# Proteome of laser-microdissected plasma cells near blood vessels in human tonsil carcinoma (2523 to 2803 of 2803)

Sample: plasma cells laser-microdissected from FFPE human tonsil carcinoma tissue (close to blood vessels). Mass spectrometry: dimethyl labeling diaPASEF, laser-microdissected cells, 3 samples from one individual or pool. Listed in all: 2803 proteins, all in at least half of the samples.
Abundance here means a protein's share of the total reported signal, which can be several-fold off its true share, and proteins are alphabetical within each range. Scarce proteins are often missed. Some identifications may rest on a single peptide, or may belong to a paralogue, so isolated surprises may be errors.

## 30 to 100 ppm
{"Symbol": "ABAT", "Protein name": "4-aminobutyrate aminotransferase, mitochondrial"}
{"Symbol": "ACSL3", "Protein name": "Fatty acid CoA ligase Acsl3"}
{"Symbol": "ADAM10", "Protein name": "Disintegrin and metalloproteinase domain-containing protein 10"}
{"Symbol": "ADAM17", "Protein name": "Disintegrin and metalloproteinase domain-containing protein 17"}
{"Symbol": "AGPAT3", "Protein name": "1-acyl-sn-glycerol-3-phosphate acyltransferase gamma"}
{"Symbol": "AKAP13", "Protein name": "A-kinase anchor protein 13"}
{"Symbol": "ALKBH5", "Protein name": "RNA demethylase ALKBH5"}
{"Symbol": "AP4S1", "Protein name": "AP-4 complex subunit sigma-1"}
{"Symbol": "AP5Z1", "Protein name": "AP-5 complex subunit zeta-1"}
{"Symbol": "APOBR", "Protein name": "Apolipoprotein B receptor"}
{"Symbol": "ARHGAP45", "Protein name": "Rho GTPase-activating protein 45"}
{"Symbol": "ARHGAP5", "Protein name": "Rho GTPase-activating protein 5"}
{"Symbol": "ARMC8", "Protein name": "Armadillo repeat-containing protein 8"}
{"Symbol": "ASPH", "Protein name": "Aspartyl/asparaginyl beta-hydroxylase"}
{"Symbol": "ASPN", "Protein name": "Asporin"}
{"Symbol": "ATL2", "Protein name": "Atlastin-2"}
{"Symbol": "ATP11B", "Protein name": "Phospholipid-transporting ATPase IF"}
{"Symbol": "ATP6V0D1", "Protein name": "V-type proton ATPase subunit d 1"}
{"Symbol": "ATRX", "Protein name": "Transcriptional regulator ATRX"}
{"Symbol": "BAIAP2", "Protein name": "BAR/IMD domain-containing adapter protein 2"}
{"Symbol": "BAZ1A", "Protein name": "Bromodomain adjacent to zinc finger domain protein 1A"}
{"Symbol": "BCL2L1", "Protein name": "Bcl-2-like protein 1"}
{"Symbol": "BLOC1S3", "Protein name": "Biogenesis of lysosome-related organelles complex 1 subunit 3"}
{"Symbol": "BNIP2", "Protein name": "BCL2/adenovirus E1B 19 kDa protein-interacting protein 2"}
{"Symbol": "BST2", "Protein name": "Bone marrow stromal antigen 2"}
{"Symbol": "C1QB", "Protein name": "Complement C1q subcomponent subunit B"}
{"Symbol": "C5", "Protein name": "Complement C5"}
{"Symbol": "C7", "Protein name": "Complement component C7"}
{"Symbol": "CA1", "Protein name": "Carbonic anhydrase 1"}
{"Symbol": "CASP2", "Protein name": "Caspase-2"}
{"Symbol": "CCDC22", "Protein name": "Coiled-coil domain-containing protein 22"}
{"Symbol": "CCDC93", "Protein name": "Coiled-coil domain-containing protein 93"}
{"Symbol": "CD109", "Protein name": "CD109 antigen"}
{"Symbol": "CEBPZ", "Protein name": "CCAAT/enhancer-binding protein zeta"}
{"Symbol": "CES1", "Protein name": "Liver carboxylesterase 1"}
{"Symbol": "CFB", "Protein name": "Complement factor B"}
{"Symbol": "CHORDC1", "Protein name": "Cysteine and histidine-rich domain-containing protein 1"}
{"Symbol": "CHUK", "Protein name": "Inhibitor of nuclear factor kappa-B kinase subunit alpha"}
{"Symbol": "CISD1", "Protein name": "CDGSH iron-sulfur domain-containing protein 1"}
{"Symbol": "CLEC3B", "Protein name": "Tetranectin"}
{"Symbol": "CNOT6L", "Protein name": "CCR4-NOT transcription complex subunit 6-like"}
{"Symbol": "COASY", "Protein name": "Bifunctional coenzyme A synthase"}
{"Symbol": "CROCC", "Protein name": "Rootletin"}
{"Symbol": "CSF1R", "Protein name": "Macrophage colony-stimulating factor 1 receptor"}
{"Symbol": "DCAF16", "Protein name": "DDB1- and CUL4-associated factor 16"}
{"Symbol": "DDX50", "Protein name": "ATP-dependent RNA helicase DDX50"}
{"Symbol": "DHPS", "Protein name": "Deoxyhypusine synthase"}
{"Symbol": "DHX29", "Protein name": "ATP-dependent RNA helicase DHX29"}
{"Symbol": "DLGAP4", "Protein name": "Disks large-associated protein 4"}
{"Symbol": "DNMT1", "Protein name": "DNA (cytosine-5)-methyltransferase 1"}
{"Symbol": "DPYD", "Protein name": "Dihydropyrimidine dehydrogenase [NADP(+)]"}
{"Symbol": "DUSP23", "Protein name": "Dual specificity protein phosphatase 23"}
{"Symbol": "EHHADH", "Protein name": "Peroxisomal bifunctional enzyme"}
{"Symbol": "ELAC2", "Protein name": "Zinc phosphodiesterase ELAC protein 2"}
{"Symbol": "EMG1", "Protein name": "Ribosomal RNA small subunit methyltransferase NEP1"}
{"Symbol": "EMILIN2", "Protein name": "EMILIN-2"}
{"Symbol": "ENAH", "Protein name": "Protein enabled homolog"}
{"Symbol": "ENPP2", "Protein name": "Autotaxin"}
{"Symbol": "EP400", "Protein name": "E1A-binding protein p400"}
{"Symbol": "EPS15L1", "Protein name": "Epidermal growth factor receptor substrate 15-like 1"}
{"Symbol": "ERBIN", "Protein name": "Erbin"}
{"Symbol": "ERCC5", "Protein name": "DNA excision repair protein ERCC-5"}
{"Symbol": "ETS1", "Protein name": "Protein C-ets-1"}
{"Symbol": "EXOC6B", "Protein name": "Exocyst complex component 6B"}
{"Symbol": "EXOSC2", "Protein name": "Exosome complex component RRP4"}
{"Symbol": "EXOSC9", "Protein name": "Exosome complex component RRP45"}
{"Symbol": "FAH", "Protein name": "Fumarylacetoacetase"}
{"Symbol": "FAHD1", "Protein name": "Oxaloacetate tautomerase FAHD1, mitochondrial"}
{"Symbol": "FANCG", "Protein name": "Fanconi anemia group G protein"}
{"Symbol": "FGD4", "Protein name": "FYVE, RhoGEF and PH domain-containing protein 4"}
{"Symbol": "FKBP5", "Protein name": "Peptidyl-prolyl cis-trans isomerase FKBP5"}
{"Symbol": "FLYWCH2", "Protein name": "FLYWCH family member 2"}
{"Symbol": "GATD3", "Protein name": "Glutamine amidotransferase-like class 1 domain-containing protein 3, mitochondrial"}
{"Symbol": "GDPGP1", "Protein name": "GDP-D-glucose phosphorylase 1"}
{"Symbol": "GFM1", "Protein name": "Elongation factor G, mitochondrial"}
{"Symbol": "GLT8D1", "Protein name": "Glycosyltransferase 8 domain-containing protein 1"}
{"Symbol": "GTF3C1", "Protein name": "General transcription factor 3C polypeptide 1"}
{"Symbol": "GXYLT1", "Protein name": "Glucoside xylosyltransferase 1"}
{"Symbol": "HAGH", "Protein name": "Hydroxyacylglutathione hydrolase, mitochondrial"}
{"Symbol": "HCFC1", "Protein name": "Host cell factor 1"}
{"Symbol": "HEATR3", "Protein name": "HEAT repeat-containing protein 3"}
{"Symbol": "HELLS", "Protein name": "Lymphoid-specific helicase"}
{"Symbol": "HIKESHI", "Protein name": "Protein Hikeshi"}
{"Symbol": "HK2", "Protein name": "Hexokinase-2"}
{"Symbol": "HLA-DQA1", "Protein name": "HLA class II histocompatibility antigen, DQ alpha 1 chain"}
{"Symbol": "HMBS", "Protein name": "Porphobilinogen deaminase"}
{"Symbol": "HNRNPCL3/HNRNPCL1/HNRNPCL4", "Protein name": "Heterogeneous nuclear ribonucleoprotein C-like 3"}
{"Symbol": "HSDL1", "Protein name": "Inactive hydroxysteroid dehydrogenase-like protein 1"}
{"Symbol": "HTT", "Protein name": "Huntingtin"}
{"Symbol": "IDI1", "Protein name": "Isopentenyl-diphosphate Delta-isomerase 1"}
{"Symbol": "IDO1", "Protein name": "Indoleamine 2,3-dioxygenase 1"}
{"Symbol": "IGFBP7", "Protein name": "Insulin-like growth factor-binding protein 7"}
{"Symbol": "ILKAP", "Protein name": "Integrin-linked kinase-associated serine/threonine phosphatase 2C"}
{"Symbol": "INTS1", "Protein name": "Integrator complex subunit 1"}
{"Symbol": "INTS14", "Protein name": "Integrator complex subunit 14"}
{"Symbol": "INTS5", "Protein name": "Integrator complex subunit 5"}
{"Symbol": "IP6K1", "Protein name": "Inositol hexakisphosphate kinase 1"}
{"Symbol": "IRAK1", "Protein name": "Interleukin-1 receptor-associated kinase 1"}
{"Symbol": "ITGAX", "Protein name": "Integrin alpha-X"}
{"Symbol": "ITGB5", "Protein name": "Integrin beta-5"}
{"Symbol": "ITM2B", "Protein name": "Integral membrane protein 2B"}
{"Symbol": "KDM2A", "Protein name": "Lysine-specific demethylase 2A"}
{"Symbol": "KEAP1", "Protein name": "Kelch-like ECH-associated protein 1"}
{"Symbol": "KIF2C", "Protein name": "Kinesin-like protein KIF2C"}
{"Symbol": "KLF5", "Protein name": "Krueppel-like factor 5"}
{"Symbol": "KMT2A", "Protein name": "Histone-lysine N-methyltransferase 2A"}
{"Symbol": "LARS2", "Protein name": "Leucine--tRNA ligase, mitochondrial"}
{"Symbol": "LEMD3", "Protein name": "Inner nuclear membrane protein Man1"}
{"Symbol": "LIG3", "Protein name": "DNA ligase 3"}
{"Symbol": "LMCD1", "Protein name": "LIM and cysteine-rich domains protein 1"}
{"Symbol": "LRCH3", "Protein name": "DISP complex protein LRCH3"}
{"Symbol": "MED24", "Protein name": "Mediator of RNA polymerase II transcription subunit 24"}
{"Symbol": "MED4", "Protein name": "Mediator of RNA polymerase II transcription subunit 4"}
{"Symbol": "MFF", "Protein name": "Mitochondrial fission factor"}
{"Symbol": "MFN1", "Protein name": "Mitofusin-1"}
{"Symbol": "MIEN1", "Protein name": "Migration and invasion enhancer 1"}
{"Symbol": "MMAA", "Protein name": "Methylmalonic aciduria type A protein, mitochondrial"}
{"Symbol": "MPP1", "Protein name": "55 kDa erythrocyte membrane protein"}
{"Symbol": "MPRIP", "Protein name": "Myosin phosphatase Rho-interacting protein"}
{"Symbol": "MRPL20", "Protein name": "Large ribosomal subunit protein bL20m"}
{"Symbol": "MRPS5", "Protein name": "Small ribosomal subunit protein uS5m"}
{"Symbol": "MT-ND4", "Protein name": "NADH-ubiquinone oxidoreductase chain 4"}
{"Symbol": "MTIF2", "Protein name": "Translation initiation factor IF-2, mitochondrial"}
{"Symbol": "MUCL1", "Protein name": "Mucin-like protein 1"}
{"Symbol": "MYL3", "Protein name": "Myosin light chain 3"}
{"Symbol": "MYO18A", "Protein name": "Unconventional myosin-XVIIIa"}
{"Symbol": "MYO9B", "Protein name": "Unconventional myosin-IXb"}
{"Symbol": "NAIP", "Protein name": "Baculoviral IAP repeat-containing protein 1"}
{"Symbol": "NCF2", "Protein name": "Neutrophil cytosol factor 2"}
{"Symbol": "NDUFV1", "Protein name": "NADH dehydrogenase [ubiquinone] flavoprotein 1, mitochondrial"}
{"Symbol": "NECAP1", "Protein name": "Adaptin ear-binding coat-associated protein 1"}
{"Symbol": "NFKB1", "Protein name": "Nuclear factor NF-kappa-B p105 subunit"}
{"Symbol": "NFRKB", "Protein name": "Nuclear factor related to kappa-B-binding protein"}
{"Symbol": "NIFK", "Protein name": "MKI67 FHA domain-interacting nucleolar phosphoprotein"}
{"Symbol": "NMD3", "Protein name": "60S ribosomal export protein NMD3"}
{"Symbol": "NOL3", "Protein name": "Nucleolar protein 3"}
{"Symbol": "NPEPL1", "Protein name": "Probable aminopeptidase NPEPL1"}
{"Symbol": "NRDC", "Protein name": "Nardilysin"}
{"Symbol": "NUCKS1", "Protein name": "Nuclear ubiquitous casein and cyclin-dependent kinase substrate 1"}
{"Symbol": "NUDT8", "Protein name": "Mitochondrial coenzyme A diphosphatase NUDT8"}
{"Symbol": "NUP54", "Protein name": "Nucleoporin p54"}
{"Symbol": "OSBPL2", "Protein name": "Oxysterol-binding protein-related protein 2"}
{"Symbol": "PAPOLA", "Protein name": "Poly(A) polymerase alpha"}
{"Symbol": "PBK", "Protein name": "Lymphokine-activated killer T-cell-originated protein kinase"}
{"Symbol": "PEX10", "Protein name": "Peroxisome biogenesis factor 10"}
{"Symbol": "PFN2", "Protein name": "Profilin-2"}
{"Symbol": "PGM2L1", "Protein name": "Glucose 1,6-bisphosphate synthase"}
{"Symbol": "PHAX", "Protein name": "Phosphorylated adapter RNA export protein"}
{"Symbol": "PI4KA", "Protein name": "Phosphatidylinositol 4-kinase alpha"}
{"Symbol": "PIK3C3", "Protein name": "Phosphatidylinositol 3-kinase catalytic subunit type 3"}
{"Symbol": "PLOD1", "Protein name": "Procollagen-lysine,2-oxoglutarate 5-dioxygenase 1"}
{"Symbol": "PODXL", "Protein name": "Podocalyxin"}
{"Symbol": "POLE3", "Protein name": "DNA polymerase epsilon subunit 3"}
{"Symbol": "PPFIA1", "Protein name": "Liprin-alpha-1"}
{"Symbol": "PPFIBP1", "Protein name": "Liprin-beta-1"}
{"Symbol": "PPIE", "Protein name": "Peptidyl-prolyl cis-trans isomerase E"}
{"Symbol": "PPIP5K2", "Protein name": "Inositol hexakisphosphate and diphosphoinositol-pentakisphosphate kinase 2"}
{"Symbol": "PPP2R5D", "Protein name": "Serine/threonine-protein phosphatase 2A 56 kDa regulatory subunit delta isoform"}
{"Symbol": "PPP6R3", "Protein name": "Serine/threonine-protein phosphatase 6 regulatory subunit 3"}
{"Symbol": "PRIM2", "Protein name": "DNA primase large subunit"}
{"Symbol": "PRRC2C", "Protein name": "Protein PRRC2C"}
{"Symbol": "PTPRK", "Protein name": "Receptor-type tyrosine-protein phosphatase kappa"}
{"Symbol": "PUM3", "Protein name": "Pumilio homolog 3"}
{"Symbol": "PWWP2A", "Protein name": "PWWP domain-containing protein 2A"}
{"Symbol": "PYCR1", "Protein name": "Pyrroline-5-carboxylate reductase 1, mitochondrial"}
{"Symbol": "R3HDM2", "Protein name": "R3H domain-containing protein 2"}
{"Symbol": "RAB12", "Protein name": "Ras-related protein Rab-12"}
{"Symbol": "RALB", "Protein name": "Ras-related protein Ral-B"}
{"Symbol": "RALYL", "Protein name": "RNA-binding Raly-like protein"}
{"Symbol": "RAP1A", "Protein name": "Ras-related protein Rap-1A"}
{"Symbol": "RCC2", "Protein name": "Protein RCC2"}
{"Symbol": "RIF1", "Protein name": "Telomere-associated protein RIF1"}
{"Symbol": "RMND1", "Protein name": "Required for meiotic nuclear division protein 1 homolog"}
{"Symbol": "RNF31", "Protein name": "E3 ubiquitin-protein ligase RNF31"}
{"Symbol": "RO60", "Protein name": "RNA-binding protein RO60"}
{"Symbol": "RPAP1", "Protein name": "RNA polymerase II-associated protein 1"}
{"Symbol": "RPL36", "Protein name": "Large ribosomal subunit protein eL36"}
{"Symbol": "RPRD2", "Protein name": "Regulation of nuclear pre-mRNA domain-containing protein 2"}
{"Symbol": "RPS6KA3", "Protein name": "Ribosomal protein S6 kinase alpha-3"}
{"Symbol": "RRM1", "Protein name": "Ribonucleoside-diphosphate reductase large subunit"}
{"Symbol": "RRP15", "Protein name": "RRP15-like protein"}
{"Symbol": "RRP1B", "Protein name": "Ribosomal RNA processing protein 1 homolog B"}
{"Symbol": "SAP30BP", "Protein name": "SAP30-binding protein"}
{"Symbol": "SBNO1", "Protein name": "Protein strawberry notch homolog 1"}
{"Symbol": "SDE2", "Protein name": "Splicing regulator SDE2"}
{"Symbol": "SETD1A", "Protein name": "Histone-lysine N-methyltransferase SETD1A"}
{"Symbol": "SFXN2", "Protein name": "Sideroflexin-2"}
{"Symbol": "SH3PXD2B", "Protein name": "SH3 and PX domain-containing protein 2B"}
{"Symbol": "SHOC2", "Protein name": "Leucine-rich repeat protein SHOC-2"}
{"Symbol": "SHTN1", "Protein name": "Shootin-1"}
{"Symbol": "SKAP1", "Protein name": "Src kinase-associated phosphoprotein 1"}
{"Symbol": "SKP1", "Protein name": "S-phase kinase-associated protein 1"}
{"Symbol": "SLC35A2", "Protein name": "UDP-galactose translocator"}
{"Symbol": "SLC4A7", "Protein name": "Sodium bicarbonate cotransporter 3"}
{"Symbol": "SMARCE1", "Protein name": "SWI/SNF-related matrix-associated actin-dependent regulator of chromatin subfamily E member 1"}
{"Symbol": "SMC4", "Protein name": "Structural maintenance of chromosomes protein 4"}
{"Symbol": "SNIP1", "Protein name": "Smad nuclear-interacting protein 1"}
{"Symbol": "SOS1", "Protein name": "Son of sevenless homolog 1"}
{"Symbol": "SQLE", "Protein name": "Squalene monooxygenase"}
{"Symbol": "SRXN1", "Protein name": "Sulfiredoxin-1"}
{"Symbol": "STRIP1", "Protein name": "Striatin-interacting protein 1"}
{"Symbol": "STX11", "Protein name": "Syntaxin-11"}
{"Symbol": "SURF1", "Protein name": "Surfeit locus protein 1"}
{"Symbol": "SUZ12", "Protein name": "Polycomb protein SUZ12"}
{"Symbol": "TAB1", "Protein name": "TGF-beta-activated kinase 1 and MAP3K7-binding protein 1"}
{"Symbol": "TAF4", "Protein name": "Transcription initiation factor TFIID subunit 4"}
{"Symbol": "TBC1D5", "Protein name": "TBC1 domain family member 5"}
{"Symbol": "TCERG1", "Protein name": "Transcription elongation regulator 1"}
{"Symbol": "TCOF1", "Protein name": "Treacle protein"}
{"Symbol": "TDRKH", "Protein name": "Tudor and KH domain-containing protein"}
{"Symbol": "TEX10", "Protein name": "Testis-expressed protein 10"}
{"Symbol": "THG1L", "Protein name": "Probable tRNA(His) guanylyltransferase"}
{"Symbol": "TIAL1", "Protein name": "Nucleolysin TIAR"}
{"Symbol": "TMEM201", "Protein name": "Transmembrane protein 201"}
{"Symbol": "TMEM230", "Protein name": "Transmembrane protein 230"}
{"Symbol": "TMEM40", "Protein name": "Transmembrane protein 40"}
{"Symbol": "TNPO2", "Protein name": "Transportin-2"}
{"Symbol": "TNS3", "Protein name": "Tensin-3"}
{"Symbol": "TOR2A", "Protein name": "Torsin-2A"}
{"Symbol": "TOR4A", "Protein name": "Torsin-4A"}
{"Symbol": "TOX4", "Protein name": "TOX high mobility group box family member 4"}
{"Symbol": "TRA2A", "Protein name": "Transformer-2 protein homolog alpha"}
{"Symbol": "TRIM47", "Protein name": "E3 ubiquitin-protein ligase TRIM47"}
{"Symbol": "TRIO", "Protein name": "Triple functional domain protein"}
{"Symbol": "TRIP12", "Protein name": "E3 ubiquitin-protein ligase TRIP12"}
{"Symbol": "TXN2", "Protein name": "Thioredoxin, mitochondrial"}
{"Symbol": "TXNDC12", "Protein name": "Thioredoxin domain-containing protein 12"}
{"Symbol": "UGT1A6", "Protein name": "UDP-glucuronosyltransferase 1A6"}
{"Symbol": "UROD", "Protein name": "Uroporphyrinogen decarboxylase"}
{"Symbol": "USP24", "Protein name": "Ubiquitin carboxyl-terminal hydrolase 24"}
{"Symbol": "USP28", "Protein name": "Ubiquitin carboxyl-terminal hydrolase 28"}
{"Symbol": "VCPIP1", "Protein name": "Deubiquitinating protein VCPIP1"}
{"Symbol": "VPS26B", "Protein name": "Vacuolar protein sorting-associated protein 26B"}
{"Symbol": "VPS33B", "Protein name": "Vacuolar protein sorting-associated protein 33B"}
{"Symbol": "VPS35L", "Protein name": "VPS35 endosomal protein-sorting factor-like"}
{"Symbol": "VPS36", "Protein name": "Vacuolar protein-sorting-associated protein 36"}
{"Symbol": "VRK3", "Protein name": "Serine/threonine-protein kinase VRK3"}
{"Symbol": "VWA5A", "Protein name": "von Willebrand factor A domain-containing protein 5A"}
{"Symbol": "WBP11", "Protein name": "WW domain-binding protein 11"}
{"Symbol": "WTAP", "Protein name": "Pre-mRNA-splicing regulator WTAP"}
{"Symbol": "ZFR", "Protein name": "Zinc finger RNA-binding protein"}

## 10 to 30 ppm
{"Gene name": "ANP32E", "Protein": "Acidic leucine-rich nuclear phosphoprotein 32 family member E"}
{"Gene name": "B3GALT6", "Protein": "Beta-1,3-galactosyltransferase 6"}
{"Gene name": "BAP1", "Protein": "Ubiquitin carboxyl-terminal hydrolase BAP1"}
{"Gene name": "BOP1", "Protein": "Ribosome biogenesis protein BOP1"}
{"Gene name": "CASP10", "Protein": "Caspase-10"}
{"Gene name": "CDK1", "Protein": "Cyclin-dependent kinase 1"}
{"Gene name": "EDEM3", "Protein": "ER degradation-enhancing alpha-mannosidase-like protein 3"}
{"Gene name": "FBXO4", "Protein": "F-box only protein 4"}
{"Gene name": "FUOM", "Protein": "Fucose mutarotase"}
{"Gene name": "HEATR1", "Protein": "HEAT repeat-containing protein 1"}
{"Gene name": "HSD17B8", "Protein": "(3R)-3-hydroxyacyl-CoA dehydrogenase"}
{"Gene name": "INTS3", "Protein": "Integrator complex subunit 3"}
{"Gene name": "IREB2", "Protein": "Iron-responsive element-binding protein 2"}
{"Gene name": "ITPRIP", "Protein": "Inositol 1,4,5-trisphosphate receptor-interacting protein"}
{"Gene name": "KANK2", "Protein": "KN motif and ankyrin repeat domain-containing protein 2"}
{"Gene name": "KCNAB2", "Protein": "Voltage-gated potassium channel subunit beta-2"}
{"Gene name": "KIF15", "Protein": "Kinesin-like protein KIF15"}
{"Gene name": "KIF3A", "Protein": "Kinesin-like protein KIF3A"}
{"Gene name": "LLPH", "Protein": "Protein LLP homolog"}
{"Gene name": "MTMR14", "Protein": "Phosphatidylinositol-3,5-bisphosphate 3-phosphatase MTMR14"}
{"Gene name": "NAXD", "Protein": "ATP-dependent (S)-NAD(P)H-hydrate dehydratase"}
{"Gene name": "NFS1", "Protein": "Cysteine desulfurase"}
{"Gene name": "NOC4L", "Protein": "Nucleolar complex protein 4 homolog"}
{"Gene name": "PBX1", "Protein": "Pre-B-cell leukemia transcription factor 1"}
{"Gene name": "PCF11", "Protein": "Pre-mRNA cleavage complex 2 protein Pcf11"}
{"Gene name": "PDXP", "Protein": "Chronophin"}
{"Gene name": "PFKM", "Protein": "ATP-dependent 6-phosphofructokinase, muscle type"}
{"Gene name": "PSPH", "Protein": "Phosphoserine phosphatase"}
{"Gene name": "RAB38", "Protein": "Ras-related protein Rab-38"}
{"Gene name": "RDH10", "Protein": "Retinol dehydrogenase 10"}
{"Gene name": "RDH11", "Protein": "Retinol dehydrogenase 11"}
{"Gene name": "SBF2", "Protein": "Myotubularin-related protein 13"}
{"Gene name": "SH3GLB1", "Protein": "Endophilin-B1"}
{"Gene name": "SLC41A3", "Protein": "Solute carrier family 41 member 3"}
{"Gene name": "SUGP1", "Protein": "SURP and G-patch domain-containing protein 1"}
{"Gene name": "TELO2", "Protein": "Telomere length regulation protein TEL2 homolog"}
{"Gene name": "TMEM65", "Protein": "Transmembrane protein 65"}
{"Gene name": "VPS39", "Protein": "Vam6/Vps39-like protein"}

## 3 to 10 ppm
{"Gene name": "NAPG", "Name": "Gamma-soluble NSF attachment protein"}
{"Gene name": "RBPJ", "Name": "Recombining binding protein suppressor of hairless"}